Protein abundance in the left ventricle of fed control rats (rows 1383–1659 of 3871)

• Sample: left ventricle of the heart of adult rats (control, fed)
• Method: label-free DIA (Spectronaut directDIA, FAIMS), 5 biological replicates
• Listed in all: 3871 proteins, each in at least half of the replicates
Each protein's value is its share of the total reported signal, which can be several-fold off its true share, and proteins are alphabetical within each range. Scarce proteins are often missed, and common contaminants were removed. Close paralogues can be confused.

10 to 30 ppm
• A0A0G2JWD6
• A0A0G2JXP3
• A0A0G2K014
• A0A0G2K7X7
• Ig-like domain-containing protein (AABR07034730.3)
• Alanyl-tRNA editing protein Aarsd1 (Aarsd1)
• ATP binding cassette subfamily E member 1 (Abce1)
• Acid phosphatase 6, lysophosphatidic (Acp6)
• Beta-centractin (Actr1b)
• Adenosine deaminase (Ada)
• Gamma-adducin (Add3)
• AFG1-like ATPase (Afg1l)
• A-kinase anchor protein 1, mitochondrial (Akap1)
• AMP deaminase 3 (Ampd3)
• Annexin (Anxa7)
• AP-2 complex subunit alpha-2 (Ap2a2)
• Acylamino-acid-releasing enzyme (Apeh)
• Apolipoprotein M (Apom)
• Armadillo repeat-containing protein 10 (Armc10)
• cAMP-regulated phosphoprotein 19 (Arpp19)
• Copper transport protein ATOX1 (Atox1)
• Sodium/potassium-transporting ATPase subunit beta-3 (Atp1b3)
• Ataxin-10 (Atxn10)
• B2RZ57
• B2RZD1
• Bcl2-like 13 (Bcl2l13)
• Dehydrogenase/reductase SDR family member 6 (Bdh2)
• BolA-like protein 1 (Bola1)
• eIF5-mimic protein 2 (Bzw1)
• Complement C8 alpha chain (C8a)
• Calcium binding protein 39 (Cab39)
• Voltage-dependent calcium channel subunit alpha-2/delta-1 (Cacna2d1)
• Calcyclin-binding protein (Cacybp)
• Non-muscle caldesmon (Cald1)
• Calcium/calmodulin-dependent protein kinase type II subunit delta (Camk2d)
• Macrophage-capping protein (Capg)
• Cadherin-5 (Cdh5)
• CDP-diacylglycerol--inositol 3-phosphatidyltransferase (Cdipt)
• Protein CDV3 homolog (Cdv3)
• Complement factor I (Cfi)
• Charged multivesicular body protein 4B (Chmp4b)
• ATP-dependent clpX-like chaperone, mitochondrial (Clpx)
• Clusterin (Clu)
• CB1 cannabinoid receptor-interacting protein 1 (Cnrip1)
• Collagen type XVIII alpha 1 chain (Col18a1)
• Coatomer subunit beta (Copb1)
• Coatomer subunit beta' (Copb2)
• COP9 signalosome complex subunit 2 (Cops2)
• Cytoplasmic polyadenylation element binding protein 3 (Cpeb3)
• Carboxypeptidase N subunit 2 (Cpn2)
• Carnitine O-palmitoyltransferase 1, liver isoform (Cpt1a)
• Complement component receptor 1-like protein (Cr1l)
• Crk-like protein (Crkl)
• Cold shock domain-containing protein E1 (Csde1)
• Chondroitin sulfate proteoglycan 4 (Cspg4)
• Cysteine and glycine-rich protein 1 (Csrp1)
• Catenin alpha 3 (Ctnna3)
• Catenin delta 1 (Ctnnd1)
• Fam49b protein (Cyrib)
• CXXC motif containing zinc binding protein (Czib)
• D3ZJ08
• Drebrin-like protein (Dbnl)
• Dynactin 3-like 1 (Dctn3)
• Probable ATP-dependent RNA helicase DDX5 (Ddx5)
• Probable ATP-dependent RNA helicase DDX6 (Ddx6)
• Dihydroorotate dehydrogenase (quinone), mitochondrial (Dhodh)
• Dehydrogenase/reductase SDR family member 11 (Dhrs11)
• RNA helicase (Dhx9)
• DnaJ homolog subfamily A member 2 (Dnaja2)
• DnaJ homolog subfamily B member 6 (Dnajb6)
• Dipeptidyl peptidase 3 (Dpp3)
• Dipeptidyl peptidase 4 (Dpp4)
• Cytoplasmic dynein 1 intermediate chain 2 (Dync1i2)
• Enoyl-CoA hydratase domain-containing protein 3, mitochondrial (Echdc3)
• Eukaryotic translation initiation factor 2 subunit 3, X-linked (Eif2s3)
• Eukaryotic translation initiation factor 3 subunit E (Eif3e)
• Eukaryotic translation initiation factor 3 subunit F (Eif3f)
• Eukaryotic translation initiation factor 3 subunit I (Eif3i)
• Eukaryotic translation initiation factor 5 (Eif5)
• Eukaryotic translation initiation factor 6 (Eif6)
• Elongin-C (Eloc)
• Ectonucleoside triphosphate diphosphohydrolase 1 (Entpd1)
• EPM2A interacting protein 1 (Epm2aip1)
• ERO1-like protein alpha (Ero1a)
• Eukaryotic peptide chain release factor subunit 1 (Etf1)
• F1LN59
• F1M4I1
• F1M9C0
• FAS-associated death domain protein (Fadd)
• rRNA 2'-O-methyltransferase fibrillarin (Fbl)
• Bis(5'-adenosyl)-triphosphatase (Fhit)
• Filamin B (Flnb)
• Protein FMC1 homolog (Fmc1)
• Fibronectin type III and SPRY domain containing 2 (Fsd2)
• Frataxin, mitochondrial (Fxn)
• G3V985
• Glucosidase II alpha subunit (Ganab)
• Glutamyl-tRNA(Gln) amidotransferase subunit B, mitochondrial (Gatb)
• Glutamyl-tRNA(Gln) amidotransferase subunit C, mitochondrial (Gatc)
• Glycine cleavage system H protein, mitochondrial (Gcsh)
• GTPase IMAP family member 4 (Gimap4)
• Guanine nucleotide-binding protein G(I)/G(S)/G(T) subunit beta-3 (Gnb3)
• G1 to S phase transition 1 (Gspt1)
• Glutathione reductase (Gsr)
• Hydroxyacylglutathione hydrolase, mitochondrial (Hagh)
• histidine--tRNA ligase (Hars2)
• 5'-deoxynucleotidase HDDC2 (Hddc2)
• Vigilin (Hdlbp)
• High mobility group protein B2 (Hmgb2)
• Heterogeneous nuclear ribonucleoprotein F (Hnrnpf)
• Heterogeneous nuclear ribonucleoprotein H (Hnrnph1)
• GTPase HRas (Hras)
• (3R)-3-hydroxyacyl-CoA dehydrogenase (Hsd17b8)
• Heat shock 70 kDa protein 12A (Hspa12a)
• Heat shock protein 105 kDa (Hsph1)
• Interferon-induced transmembrane protein 3 (ifitm3)
• Inositol polyphosphate-5-phosphatase A (Inpp5a)
• Integrin subunit alpha 6 (Itga6)
• Inosine triphosphate pyrophosphatase (Itpa)
• KH domain-containing, RNA-binding, signal transduction-associated protein 1 (Khdrbs1)
• Far upstream element-binding protein 2 (Khsrp)
• Plasma kallikrein (Klkb1)
• Endoribonuclease LACTB2 (Lactb2)
• Galectin (Lgalsl)
• LIM and calponin homology domains 1 (Limch1)
• LIM and senescent cell antigen-like-containing domain protein (Lims1)
• Leucine-rich repeat-containing protein 10 (Lrrc10)
• M0RAZ1
• m-AAA protease-interacting protein 1, mitochondrial (Maip1)
• Microtubule-associated protein 1 light chain 3 alpha (Map1lc3a)
• Dual specificity mitogen-activated protein kinase kinase 1 (Map2k1)
• MAP7 domain containing 1 (Map7d1)
• Microtubule-associated protein RP/EB family member 1 (Mapre1)
• Microtubule-associated protein RP/EB family member 2 (Mapre2)
• S-adenosylmethionine synthase isoform type-2 (Mat2a)
• Muscleblind-like splicing regulator 1 (Mbnl1)
• Cell surface glycoprotein MUC18 (Mcam)
• Enoyl-[acyl-carrier-protein] reductase, mitochondrial (Mecr)
• Protein MEMO1 (Memo1)
• Lactadherin (Mfge8)
• Mitofusin-1 (Mfn1)
• Mitofusin-2 (Mfn2)
• Monoglyceride lipase (Mgll)
• MICOS complex subunit Mic10 (Micos10)
• Protein MIX23 (Mix23)
• Metabolism of cobalamin associated A (Mmaa)
• Motile sperm domain-containing protein 1 (Mospd1)
• Large ribosomal subunit protein uL10m (Mrpl10)
• Large ribosomal subunit protein uL14m (Mrpl14)
• Large ribosomal subunit protein bL17m (Mrpl17)
• Large ribosomal subunit protein bL19m (Mrpl19)
• Large ribosomal subunit protein uL22m (Mrpl22)
• Large ribosomal subunit protein mL38 (Mrpl38)
• Large ribosomal subunit protein uL4m (Mrpl4)
• Large ribosomal subunit protein mL43 (Mrpl43)
• Small ribosomal subunit protein bS16m (Mrps16)
• Musashi RNA-binding protein 2 (Msi2)
• Mitochondrial peptide methionine sulfoxide reductase (Msra)
• Peptide-methionine (R)-S-oxide reductase (Msrb3)
• Mitochondrial fission regulator 1-like (Mtfr1l)
• Myotubularin (Mtm1)
• Myeloid-associated differentiation marker (Myadm)
• Myosin regulatory light chain 11 (Myl11)
• N(alpha)-acetyltransferase 15, NatA auxiliary subunit (Naa15)
• Alpha-soluble NSF attachment protein (Napa)
• Asparagine--tRNA ligase, cytoplasmic (Nars1)
• NADH:ubiquinone oxidoreductase complex assembly factor 2 (Ndufaf2)
• NADH dehydrogenase (ubiquinone) complex I, assembly factor 6 (Ndufaf6)
• Neurolysin, mitochondrial (Nln)
• Glycylpeptide N-tetradecanoyltransferase 1 (Nmt1)
• Aminopeptidase-like 1 (Npepl1)
• Nuclear protein localization protein 4 homolog (Nploc4)
• Vesicle-fusing ATPase (Nsf)
• Nuclear migration protein nudC (Nudc)
• Acyl-coenzyme A diphosphatase NUDT19 (Nudt19)
• Bis(5'-nucleosyl)-tetraphosphatase [asymmetrical] (Nudt2)
• Diphosphoinositol polyphosphate phosphohydrolase 1 (Nudt3)
• Oxysterol-binding protein (Osbp)
• OXA1L, mitochondrial inner membrane protein (Oxa1l)
• Major urinary protein (P02761)
• Protein kinase C and casein kinase substrate in neurons 3 (Pacsin3)
• Prenylcysteine oxidase 1 (Pcyox1)
• Platelet endothelial cell adhesion molecule (Pecam1)
• Profilin-2 (Pfn2)
• Phosphatidylinositol transfer protein alpha isoform (Pitpna)
• Phospholipid phosphatase 3 (Plpp3)
• Xaa-Arg dipeptidase (Pm20d2)
• Podocalyxin (Podxl)
• Protein phosphatase 1, regulatory subunit 13 like (Ppp1r13l)
• Protein phosphatase 1 regulatory subunit 14C (Ppp1r14c)
• Serine/threonine-protein phosphatase 2A 56 kDa regulatory subunit (Ppp2r5a)
• Protein phosphatase 3 catalytic subunit alpha (Ppp3ca)
• Serine/threonine-protein phosphatase 2B catalytic subunit beta isoform (Ppp3cb)
• Prolyl endopeptidase (Prep)
• Proline-rich basic protein 1 (Prob1)
• Prosaposin (Psap)
• Proteasome subunit beta type-5 (Psmb5)
• 26S proteasome regulatory subunit 10B (Psmc6)
• 26S proteasome non-ATPase regulatory subunit 6 (Psmd6)
• Prostacyclin synthase (Ptgis)
• 15-oxoprostaglandin 13-reductase (Ptgr3)
• Q4G067
• Q5VLR5
• Q5XIH1
• Q5XIM0
• UPF0598 protein C8orf82 homolog (Q642A4)
• Q6P685
• Ras-related protein Rab-12 (Rab12)
• Ras-related protein Rab-21 (Rab21)
• RAN binding protein 1 (Ranbp1)
• RNA-binding protein 38 (Rbm38)
• RNA-binding protein with multiple splicing (Rbpms)
• E3 ubiquitin-protein ligase RBX1 (Rbx1)
• Rho-associated protein kinase 2 (Rock2)
• Large ribosomal subunit protein eL32 (Rpl32)
• Large ribosomal subunit protein eL33 (Rpl35a)
• Large ribosomal subunit protein eL42 (Rpl36a)
• Ribosomal protein S6 kinase (Rps6ka3)
• Ribosome-binding protein 1 (Rrbp1)
• Protein S100-A4 (S100a4)
• Protein S100-A9 (S100a9)
• SAP domain-containing ribonucleoprotein (Sarnp)
• Serine--tRNA ligase, cytoplasmic (Sars1)
• Serine--tRNA ligase, mitochondrial (Sars2)
• Vesicle-trafficking protein SEC22b (Sec22b)
• Protein transport protein SEC23 (Sec23a)
• Septin-11 (Septin11)
• Corticosteroid-binding globulin (Serpina6)
• Serine (Or cysteine) peptidase inhibitor, clade F, member 1 (Serpinf1)
• SH3 domain-binding glutamic acid-rich-like protein (Sh3bgrl)
• Mitochondrial dicarboxylate carrier (Slc25a10)
• ADP/ATP translocase (Slc25a31)
• Mitochondrial coenzyme A transporter SLC25A42 (Slc25a42)
• Structural maintenance of chromosomes protein 1A (Smc1a)
• N-lysine methyltransferase SMYD2 (Smyd2)
• Small nuclear ribonucleoprotein Sm D2 (Snrpd2)
• Beta-2-syntrophin (Sntb2)
• Sorting nexin 12 (Snx12)
• Sorting nexin-2 (Snx2)
• Sorbitol dehydrogenase (Sord)
• Serine/arginine repetitive matrix 2 (Srrm2)
• Signal transducer and activator of transcription 3 (Stat3)
• Stomatin-like protein 2, mitochondrial (Stoml2)
• Steryl-sulfatase (Sts)
• E3 ubiquitin-protein ligase CHIP (Stub1)
• Syncoilin, intermediate filament protein (Sync)
• Synemin (Synm)
• Transport and golgi organization 2 homolog (Tango2)
• Transcription elongation factor, mitochondrial (Tefm)
• Transforming growth factor-beta-induced protein ig-h3 (Tgfbi)
• Thimet oligopeptidase (Thop1)
• Mitochondrial import inner membrane translocase subunit Tim10 (Timm10)
• Mitochondrial import inner membrane translocase subunit Tim23 (Timm23)
• TIP41-like protein (Tiprl)
• Transmembrane protein 256 (Tmem256)
• Trimeric intracellular cation channel type A (Tmem38a)
• Thioredoxin-related transmembrane protein 2 (Tmx2)
• Transportin-1 (Tnpo1)
• Target of myb1 like 2 membrane trafficking protein (Tom1l2)
• Tubulin polymerization-promoting protein family member 3 (Tppp3)
• Tripartite motif-containing protein 54 (Trim54)
• Tumor susceptibility gene 101 protein (Tsg101)
• Tetratricopeptide repeat protein 38 (Ttc38)
• Thioredoxin domain-containing protein 12 (Txndc12)
• Thioredoxin domain-containing protein 5 (Txndc5)
• Splicing factor U2AF subunit (U2af2)
• NEDD8-activating enzyme E1 catalytic subunit (Uba3)
• Regulator of nonsense transcripts 1 (Upf1)
• Ubiquinol-cytochrome-c reductase complex assembly factor 2 (Uqcc2)
• Ubiquinol-cytochrome c reductase complex assembly factor 4 (Uqcc4)
• General vesicular transport factor p115 (Uso1)
• Ubiquitin carboxyl-terminal hydrolase 15 (Usp15)
• ubiquitinyl hydrolase 1 (Usp9x)
• tryptophan--tRNA ligase (Wars2)
• Xaa-Pro aminopeptidase 1 (Xpnpep1)
• Exportin-1 (Xpo1)
• Tyrosine--tRNA ligase, cytoplasmic (Yars1)